# Oryza sativa Os07g0516200 protein (P0048D08.132)

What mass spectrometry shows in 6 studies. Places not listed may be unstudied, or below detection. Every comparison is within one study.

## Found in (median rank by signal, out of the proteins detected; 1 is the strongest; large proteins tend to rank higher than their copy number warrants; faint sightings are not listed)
- seed  no. 360 of 6000 (1 study)
- seedling  no. 360 of 4200 (1 study)
- leaf  no. 510 of 7700 (4 studies, 360 to 3400)
- cultured cells  no. 550 of 1900 (1 study)

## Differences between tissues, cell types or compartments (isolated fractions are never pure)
- seed vs leaf [Oryza sativa]: 1.9-fold higher (n=3)